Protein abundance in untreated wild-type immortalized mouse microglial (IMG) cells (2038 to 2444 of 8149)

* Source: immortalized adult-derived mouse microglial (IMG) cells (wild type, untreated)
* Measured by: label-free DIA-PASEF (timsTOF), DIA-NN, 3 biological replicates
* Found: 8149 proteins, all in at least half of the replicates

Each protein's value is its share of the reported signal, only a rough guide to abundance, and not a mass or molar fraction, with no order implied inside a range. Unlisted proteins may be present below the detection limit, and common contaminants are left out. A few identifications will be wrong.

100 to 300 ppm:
Gene name	Protein name
Acaca	Acetyl-CoA carboxylase 1
Acot13	Acyl-coenzyme A thioesterase 13
Aldh16a1	Aldehyde dehydrogenase family 16 member A1
Arhgap17	Rho GTPase-activating protein 17
Carm1	Histone-arginine methyltransferase CARM1
Casp6	Caspase-6
Dnajc9	DnaJ homolog subfamily C member 9
Eif2d	Eukaryotic translation initiation factor 2D
Enoph1	Enolase-phosphatase E1
Fto	Alpha-ketoglutarate-dependent dioxygenase FTO
Gmds	GDP-mannose 4,6 dehydratase
Gpx4	Phospholipid hydroperoxide glutathione peroxidase GPX4
Gtpbp1	GTP-binding protein 1
Klc1	Kinesin light chain 1
Lrrc14	Leucine-rich repeat-containing protein 14
Metap2	Methionine aminopeptidase 2
Mia3	Transport and Golgi organization protein 1 homolog
Mrpl1	Large ribosomal subunit protein uL1m
Mrps2	Small ribosomal subunit protein uS2m
Nup35	Nucleoporin NUP35
Pals2	Protein PALS2
Pcnt	Pericentrin
Pea15	Astrocytic phosphoprotein PEA-15
Pin4	Peptidyl-prolyl cis-trans isomerase NIMA-interacting 4
Plekho2	Pleckstrin homology domain-containing family O member 2
Pnn	Pinin
Ppme1	Protein phosphatase methylesterase 1
Ppp1r11	E3 ubiquitin-protein ligase PPP1R11
Ppp6r3	Serine/threonine-protein phosphatase 6 regulatory subunit 3
Prmt3	Protein arginine N-methyltransferase 3
Ptms	Parathymosin
Pwp1	Periodic tryptophan protein 1 homolog
Rfc1	Replication factor C subunit 1
Rpe	Ribulose-phosphate 3-epimerase
Slc25a10	Mitochondrial dicarboxylate carrier
Snx4	Sorting nexin-4
Tmed4	Transmembrane emp24 domain-containing protein 4
Vps35l	VPS35 endosomal protein-sorting factor-like
Wdr6	tRNA (34-2'-O)-methyltransferase regulator WDR6

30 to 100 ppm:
Symbol	Name
Aaas	Aladin
Abcb1b	ATP-dependent translocase ABCB1
Abcc1	Multidrug resistance-associated protein 1
Abhd12	Lysophosphatidylserine lipase ABHD12
Abi1	Abl interactor 1
Abitram	Protein Abitram
Acad8	Isobutyryl-CoA dehydrogenase, mitochondrial
Acad9	Complex I assembly factor ACAD9, mitochondrial
Acap2	Arf-GAP with coiled-coil, ANK repeat and PH domain-containing protein 2
Acox3	Peroxisomal acyl-coenzyme A oxidase 3
Acsl1	Long-chain-fatty-acid--CoA ligase 1
Acsl3	Fatty acid CoA ligase Acsl3
Actb	Actin, cytoplasmic 1
Actr1b	Beta-centractin
Aga	N(4)-(beta-N-acetylglucosaminyl)-L-asparaginase
Agfg1	Arf-GAP domain and FG repeat-containing protein 1
Ak3	GTP:AMP phosphotransferase AK3, mitochondrial
Ak6	Adenylate kinase isoenzyme 6
Akap11	A kinase (PRKA) anchor protein 11
Aldh3b1	Aldehyde dehydrogenase family 3 member B1
Aldh4a1	Delta-1-pyrroline-5-carboxylate dehydrogenase, mitochondrial
Amdhd2	N-acetylglucosamine-6-phosphate deacetylase
Ankfy1	Rabankyrin-5
Ankrd17	Ankyrin repeat domain-containing protein 17
Anln	Anillin
Apobr	Apolipoprotein B receptor
Apoo	MICOS complex subunit Mic26
Arfgap2	ADP-ribosylation factor GTPase-activating protein 2
Arfgef2	Brefeldin A-inhibited guanine nucleotide-exchange protein 2
Arglu1	Arginine and glutamate-rich protein 1
Arhgef2	Rho guanine nucleotide exchange factor 2
Arpc5l	Actin-related protein 2/3 complex subunit 5-like protein
Ass1	Argininosuccinate synthase
Atg5	Autophagy protein 5
Atp13a1	Endoplasmic reticulum transmembrane helix translocase
Atp6v1f	V-type proton ATPase subunit F
Bckdha	2-oxoisovalerate dehydrogenase subunit alpha, mitochondrial
Bin2	Bridging integrator 2
Bola1	BolA-like protein 1
Bphl	Serine hydrolase BPHL
Brcc3	Lys-63-specific deubiquitinase BRCC36
Btk	Tyrosine-protein kinase BTK
Bysl	Bystin
Cab39l	Calcium-binding protein 39-like
Capns1	Calpain small subunit 1
Cars2	Probable cysteine--tRNA ligase, mitochondrial
Casp8	Caspase-8
Cbl	E3 ubiquitin-protein ligase CBL
Ccdc93	Coiled-coil domain-containing protein 93
Ccne1	G1/S-specific cyclin-E1
Cd2ap	CD2-associated protein
Cd84	SLAM family member 5
Cdc73	Parafibromin
Cdipt	CDP-diacylglycerol--inositol 3-phosphatidyltransferase
Cebpz	CCAAT/enhancer-binding protein zeta
Cep104	Centrosomal protein of 104 kDa
Chchd4	Mitochondrial intermembrane space import and assembly protein 40
Cip2a	Protein CIP2A
Clasp1	CLIP-associating protein 1
Clcn7	H(+)/Cl(-) exchange transporter 7
Cnot4	CCR4-NOT transcription complex subunit 4
Commd1	COMM domain-containing protein 1
Commd9	COMM domain-containing protein 9
Cops4	COP9 signalosome complex subunit 4
Cpped1	Serine/threonine-protein phosphatase CPPED1
Crybg1	Crystallin beta-gamma domain-containing 1
Csf1r	Macrophage colony-stimulating factor 1 receptor
Csnk1d	Casein kinase I isoform delta
Cstf2	Cleavage stimulation factor subunit 2
Cstf3	Cleavage stimulation factor subunit 3
Ctsl	Procathepsin L
Cul1	Cullin-1
Cwc15	Spliceosome-associated protein CWC15 homolog
Cyth4	Cytohesin-4
Dars2	Aspartate--tRNA ligase, mitochondrial
Dcaf5	DDB1- and CUL4-associated factor 5
Dcaf8	DDB1- and CUL4-associated factor 8
Ddx20	Probable ATP-dependent RNA helicase DDX20
Ddx54	ATP-dependent RNA helicase DDX54
Ddx56	Probable ATP-dependent RNA helicase DDX56
Dennd10	DENN domain-containing protein 10
Dennd4c	DENN domain-containing protein 4C
Denr	Density-regulated protein
Dera	Deoxyribose-phosphate aldolase
Dhdh	Trans-1,2-dihydrobenzene-1,2-diol dehydrogenase
Dhodh	Dihydroorotate dehydrogenase (quinone), mitochondrial
Dhrs7	Dehydrogenase/reductase SDR family member 7
Dhx30	ATP-dependent RNA helicase DHX30
Dhx37	DEAH (Asp-Glu-Ala-His) box polypeptide 37
Dock10	Dedicator of cytokinesis protein 10
Dohh	Deoxyhypusine hydroxylase
Dpm1	Dolichol-phosphate mannosyltransferase subunit 1
Drap1	Dr1-associated corepressor
Eci1	Enoyl-CoA delta isomerase 1, mitochondrial
Ecsit	Evolutionarily conserved signaling intermediate in Toll pathway, mitochondrial
Edf1	Endothelial differentiation-related factor 1
Ehd1	EH domain-containing protein 1
Eif2ak4	eIF-2-alpha kinase GCN2
Eif2b2	Translation initiation factor eIF2B subunit beta
Eif2b5	Translation initiation factor eIF2B subunit epsilon
Eipr1	EARP and GARP complex-interacting protein 1
Elp2	Elongator complex protein 2
Eml2	Echinoderm microtubule-associated protein-like 2
Epb41	Protein 4.1
Esco2	N-acetyltransferase ESCO2
Esyt2	Extended synaptotagmin-2
Exosc5	Exosome complex component RRP46
Exosc6	Exosome complex component MTR3
Exosc8	Exosome complex component RRP43
Exosc9	Exosome complex component RRP45
Fads2	Acyl-CoA 6-desaturase
Faf2	FAS-associated factor 2
Fars2	Phenylalanine--tRNA ligase, mitochondrial
Fbxo6	F-box only protein 6
Fdxr	NADPH:adrenodoxin oxidoreductase, mitochondrial
Filip1	Filamin-A-interacting protein 1
Fkbp15	FK506-binding protein 15
Fmnl1	Formin-like protein 1
Gaa	Lysosomal alpha-glucosidase
Galns	N-acetylgalactosamine-6-sulfatase
Glmp	Glycosylated lysosomal membrane protein
Gps1	COP9 signalosome complex subunit 1
Grhpr	Glyoxylate reductase/hydroxypyruvate reductase
Gss	Glutathione synthetase
Gtf3c5	General transcription factor 3C polypeptide 5
H1-0	Histone H1.0
H2-K1	H-2 class I histocompatibility antigen, K-B alpha chain
Hagh	Hydroxyacylglutathione hydrolase, mitochondrial
Hax1	HCLS1-associated protein X-1
Hccs	Holocytochrome c-type synthase
Hgs	Hepatocyte growth factor-regulated tyrosine kinase substrate
Hjurp	Holliday junction recognition protein
Hmgb3	High mobility group protein B3
Hsd17b8	(3R)-3-hydroxyacyl-CoA dehydrogenase
Hspa4l	Heat shock 70 kDa protein 4L
Htatip2	Protein HTATIP2
Hypk	Huntingtin-interacting protein K
Iah1	Isoamyl acetate-hydrolyzing esterase 1 homolog
Ifitm2	Interferon-induced transmembrane protein 2
Igsf3	Immunoglobulin superfamily member 3
Imp4	U3 small nucleolar ribonucleoprotein protein IMP4
Impdh1	Inosine-5'-monophosphate dehydrogenase 1
Iqgap2	Ras GTPase-activating-like protein IQGAP2
Itga4	Integrin alpha-4
Itgav	Integrin alpha-V
Itsn2	Intersectin-2
Jagn1	Protein jagunal homolog 1
Kctd12	BTB/POZ domain-containing protein KCTD12
Kdm3b	Lysine-specific demethylase 3B
Knop1	Lysine-rich nucleolar protein 1
Kri1	Protein KRI1 homolog
Krr1	KRR1 small subunit processome component homolog
Lactb2	Endoribonuclease LACTB2
Lancl1	Glutathione S-transferase LANCL1
Larp4	La-related protein 4
Letm1	Mitochondrial proton/calcium exchanger protein
Lig3	DNA ligase 3
Lsm3	U6 snRNA-associated Sm-like protein LSm3
Macf1	Microtubule-actin cross-linking factor 1, isoforms 1/2/3/4
Man1c1	alpha-1,2-Mannosidase
Map2k2	Dual specificity mitogen-activated protein kinase kinase 2
Map2k3	Dual specificity mitogen-activated protein kinase kinase 3
Max	Protein max
Mical1	[F-actin]-monooxygenase MICAL1
Mob4	MOB-like protein phocein
Mon2	Protein MON2 homolog
Mphosph10	U3 small nucleolar ribonucleoprotein protein MPP10
Mrpl15	Large ribosomal subunit protein uL15m
Mrpl23	Large ribosomal subunit protein uL23m
Mrpl24	Large ribosomal subunit protein uL24m
Mrpl28	Large ribosomal subunit protein bL28m
Mrpl3	Large ribosomal subunit protein uL3m
Mrpl37	Large ribosomal subunit protein mL37
Mrpl39	Large ribosomal subunit protein mL39
Mrpl41	Large ribosomal subunit protein mL41
Mrpl58	Large ribosomal subunit protein mL62
Mrps25	Small ribosomal subunit protein mS25
Mrps27	Small ribosomal subunit protein mS27
Mrps34	Small ribosomal subunit protein mS34
Mrps35	Small ribosomal subunit protein mS35
Mrps5	Small ribosomal subunit protein uS5m
Mrps9	Small ribosomal subunit protein uS9m
Msr1	Macrophage scavenger receptor types I and II
Mtch1	Mitochondrial carrier homolog 1
Mthfsd	Methenyltetrahydrofolate synthase domain-containing protein
Mtx1	Metaxin-1
Mtx2	Metaxin-2
Myadm	Myeloid-associated differentiation marker
Myo5a	Unconventional myosin-Va
Nae1	NEDD8-activating enzyme E1 regulatory subunit
Naga	Alpha-N-acetylgalactosaminidase
Ncaph	Condensin complex subunit 2
Ncoa5	Nuclear receptor coactivator 5
Ncor1	Nuclear receptor corepressor 1
Ndc1	Nucleoporin NDC1
Ndufaf2	NADH dehydrogenase [ubiquinone] 1 alpha subcomplex assembly factor 2
Ndufb9	NADH dehydrogenase [ubiquinone] 1 beta subcomplex subunit 9
Ndufs5	NADH dehydrogenase [ubiquinone] iron-sulfur protein 5
Ndufv2	NADH dehydrogenase [ubiquinone] flavoprotein 2, mitochondrial
Nif3l1	NIF3-like protein 1
Nln	Neurolysin, mitochondrial
Nmd3	60S ribosomal export protein NMD3
Nmt2	Glycylpeptide N-tetradecanoyltransferase 2
Noc3l	Nucleolar complex protein 3 homolog
Nol11	Nucleolar protein 11
Nol9	Polynucleotide 5'-hydroxyl-kinase NOL9
Nop14	Nucleolar protein 14
Nploc4	Nuclear protein localization protein 4 homolog
Nsd2	Histone-lysine N-methyltransferase NSD2
Nubp1	Cytosolic Fe-S cluster assembly factor NUBP1
Nucb1	Nucleobindin-1
Nucb2	Nucleobindin-2
Nup107	Nuclear pore complex protein Nup107
Nup133	Nuclear pore complex protein Nup133
Nup160	Nuclear pore complex protein Nup160
Nup210	Nuclear pore membrane glycoprotein 210
Nup43	Nucleoporin Nup43
Nup58	Nucleoporin p58/p45
Ociad1	OCIA domain-containing protein 1
Opa1	Dynamin-like GTPase OPA1, mitochondrial
Osbpl9	Oxysterol-binding protein-related protein 9
Pacs2	Phosphofurin acidic cluster sorting protein 2
Paf1	RNA polymerase II-associated factor 1 homolog
Pafah2	Platelet-activating factor acetylhydrolase 2, cytoplasmic
Parvb	Beta-parvin
Parvg	Gamma-parvin
Pcca	Propionyl-CoA carboxylase alpha chain, mitochondrial
Pcyox1	Prenylcysteine oxidase 1
Pde12	2',5'-phosphodiesterase 12
Pdk1	[Pyruvate dehydrogenase (acetyl-transferring)] kinase isozyme 1, mitochondrial
Pds5b	Sister chromatid cohesion protein PDS5 homolog B
Pfkfb4	6-phosphofructo-2-kinase/fructose-2,6-bisphosphatase 4
Pgm3	Phosphoacetylglucosamine mutase
Phax	Phosphorylated adapter RNA export protein
Pik3ap1	Phosphoinositide 3-kinase adapter protein 1
Pik3c3	Phosphatidylinositol 3-kinase catalytic subunit type 3
Plxnb2	Plexin-B2
Pnpla7	Patatin-like phospholipase domain-containing protein 7
Pnpt1	Polyribonucleotide nucleotidyltransferase 1, mitochondrial
Polr2c	DNA-directed RNA polymerase II subunit RPB3
Polr2f	DNA-directed RNA polymerases I, II, and III subunit RPABC2
Polr2h	DNA-directed RNA polymerases I, II, and III subunit RPABC3
Pop7	Ribonuclease P protein subunit p20
Ppa2	Inorganic pyrophosphatase 2, mitochondrial
Ppan	Suppressor of SWI4 1 homolog
Ppig	Peptidyl-prolyl cis-trans isomerase G
Ppp2cb	Serine/threonine-protein phosphatase 2A catalytic subunit beta isoform
Ppp2r5c	Serine/threonine-protein phosphatase 2A 56 kDa regulatory subunit gamma isoform
Ppp3cb	Serine/threonine-protein phosphatase 2B catalytic subunit beta isoform
Ppp4c	Serine/threonine-protein phosphatase 4 catalytic subunit
Ppp4r3a	Serine/threonine-protein phosphatase 4 regulatory subunit 3A
Prorp	Mitochondrial ribonuclease P catalytic subunit
Prpf3	U4/U6 small nuclear ribonucleoprotein Prp3
Prpf6	Pre-mRNA-processing factor 6
Prpsap1	Phosphoribosyl pyrophosphate synthase-associated protein 1
Prrc1	Protein PRRC1
Prrc2a	Protein PRRC2A
Prrc2c	Protein PRRC2C
Prxl2a	Peroxiredoxin-like 2A
Pspc1	Paraspeckle component 1
Ptpn11	Tyrosine-protein phosphatase non-receptor type 11
Ptprj	Receptor-type tyrosine-protein phosphatase eta
Q3U6N9	UPF0488 protein C8orf33 homolog
Qki	KH domain-containing RNA-binding protein QKI
Rab3gap2	Rab3 GTPase-activating protein non-catalytic subunit
Rab7b	Ras-related protein Rab-7b
Rabggta	Geranylgeranyl transferase type-2 subunit alpha
Rasa1	RAS p21 protein activator 1
Raver1	Ribonucleoprotein PTB-binding 1
Rbbp5	Retinoblastoma-binding protein 5
Rbm12	RNA-binding protein 12
Rbm26	RNA-binding protein 26
Rbm33	RNA-binding protein 33
Renbp	N-acylglucosamine 2-epimerase
Rfc2	Replication factor C subunit 2
Rfk	Riboflavin kinase
Rilpl2	RILP-like protein 2
Rnaseh2a	Ribonuclease H2 subunit A
Rnf126	E3 ubiquitin-protein ligase RNF126
Romo1	Reactive oxygen species modulator 1
Rpf1	Ribosome production factor 1
Rpl7l1	Large ribosomal subunit protein uL30-like 1
Rpp30	Ribonuclease P protein subunit p30
Rprd2	Regulation of nuclear pre-mRNA domain-containing protein 2
Rps6ka3	Ribosomal protein S6 kinase alpha-3
RtcA	RNA 3'-terminal phosphate cyclase
Rtf1	RNA polymerase-associated protein RTF1 homolog
Sbno1	Protein strawberry notch homolog 1
Scaf4	SR-related and CTD-associated factor 4
Sec11c	Signal peptidase complex catalytic subunit SEC11C
Sec24b	Sec24-related gene family, member B (S. cerevisiae)
Sel1l	Protein sel-1 homolog 1
Sema6d	Semaphorin-6D
Sez6	Seizure protein 6
Sf3b5	Splicing factor 3B subunit 5
Sh3bgrl2	SH3 domain-binding glutamic acid-rich-like protein 2
Sh3pxd2b	SH3 and PX domain-containing protein 2B
Skp1	S-phase kinase-associated protein 1
Slc12a6	Solute carrier family 12 member 6
Slc7a6	Y+L amino acid transporter 2
Sltm	SAFB-like transcription modulator
Smarcc2	SWI/SNF complex subunit SMARCC2
Smarce1	SWI/SNF-related matrix-associated actin-dependent regulator of chromatin subfamily E member 1
Smc3	Structural maintenance of chromosomes protein 3
Smchd1	Structural maintenance of chromosomes flexible hinge domain-containing protein 1
Smndc1	Survival of motor neuron-related-splicing factor 30
Smyd5	Protein-lysine N-trimethyltransferase SMYD5
Son	Protein SON
Spag9	C-Jun-amino-terminal kinase-interacting protein 4
Spi1	Transcription factor PU.1
Sptlc1	Serine palmitoyltransferase 1
Sptlc2	Serine palmitoyltransferase 2
Srek1	Splicing regulatory glutamine/lysine-rich protein 1
Srpk2	SRSF protein kinase 2
Srsf10	Serine/arginine-rich splicing factor 10
Ssu72	RNA polymerase II subunit A C-terminal domain phosphatase SSU72
Supt4h1a/Supt4h1b	Transcription elongation factor SPT4-A
Supt6h	Transcription elongation factor SPT6
Surf6	Surfeit locus protein 6
Syngr2	Synaptogyrin-2
Tamm41	Phosphatidate cytidylyltransferase, mitochondrial
Tbca	Tubulin-specific chaperone A
Tbk1	Serine/threonine-protein kinase TBK1
Tbl1x	F-box-like/WD repeat-containing protein TBL1X
Tep1	Telomerase protein component 1
Thoc1	THO complex subunit 1
Thoc3	THO complex subunit 3
Thumpd3	tRNA (guanine(6)-N(2))-methyltransferase THUMP3
Timm8a1	Mitochondrial import inner membrane translocase subunit Tim8 A
Tlk1	Serine/threonine-protein kinase tousled-like 1
Tm9sf4	Transmembrane 9 superfamily member 4
Tmem120a	Transmembrane protein 120A
Tmem126a	Transmembrane protein 126A
Top2a	DNA topoisomerase 2-alpha
Tor1aip1	Torsin-1A-interacting protein 1
Trappc11	Trafficking protein particle complex subunit 11
Trmt5	tRNA (guanine(37)-N(1))-methyltransferase
Trrap	Transformation/transcription domain-associated protein
Twf1	Twinfilin-1
Uba3	NEDD8-activating enzyme E1 catalytic subunit
Ube2z	Ubiquitin-conjugating enzyme E2 Z
Ubxn1	UBX domain-containing protein 1
Ufl1	E3 UFM1-protein ligase 1
Uqcrh	Cytochrome b-c1 complex subunit 6, mitochondrial
Usp10	Ubiquitin carboxyl-terminal hydrolase 10
Usp24	Ubiquitin carboxyl-terminal hydrolase 24
Usp4	Ubiquitin carboxyl-terminal hydrolase 4
Usp9x	Ubiquitin carboxyl-terminal hydrolase 9X
Vamp8	Vesicle-associated membrane protein 8
Vipas39	Spermatogenesis-defective protein 39 homolog
Vps26b	Vacuolar protein sorting-associated protein 26B
Vps37b	Vacuolar protein sorting-associated protein 37B
Vps39	Vam6/Vps39-like protein
Vps41	Vacuolar protein sorting-associated protein 41 homolog
Vps51	Vacuolar protein sorting-associated protein 51 homolog
Vta1	Vacuolar protein sorting-associated protein VTA1 homolog
Vwa8	von Willebrand factor A domain-containing protein 8
Wasf2	Actin-binding protein WASF2
Wdfy4	WD repeat- and FYVE domain-containing protein 4
Wdr46	WD repeat-containing protein 46
Wdr75	WD repeat-containing protein 75
Wipf1	WAS/WASL-interacting protein family member 1
Xpo5	Exportin-5
Xylb	Xylulose kinase
Ykt6	Synaptobrevin homolog YKT6
Zbtb8os	Protein archease
Znf622	Cytoplasmic 60S subunit biogenesis factor ZNF622
Zpr1	Zinc finger protein ZPR1